# Rattus norvegicus Slc12a1, Solute carrier family 12 member 1

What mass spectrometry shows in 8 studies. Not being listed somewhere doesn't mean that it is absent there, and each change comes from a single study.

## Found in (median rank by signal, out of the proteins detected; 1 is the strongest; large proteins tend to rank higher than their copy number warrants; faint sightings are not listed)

kidney tubules — rank 850 of 5900 (1 study)
kidney — rank 860 of 5100 (5 studies, 520 to 2100)
glomerulus — rank 2100 of 6200 (1 study)
spinal cord — rank 1700 of 3900 (2 studies, 1400 to 2000)

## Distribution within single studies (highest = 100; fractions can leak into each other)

kidney 100

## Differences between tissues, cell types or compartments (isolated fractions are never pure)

kidney vs lung — Rattus norvegicus — 2.8× higher (n=8, technical repeats)
tubules vs glomeruli, after ex vivo perifusion — Rattus norvegicus — 5.7× higher (n=3)
lung vs kidney — Rattus norvegicus — quantified only in kidney (n=4)
testis vs kidney — Rattus norvegicus — quantified only in kidney (n=4)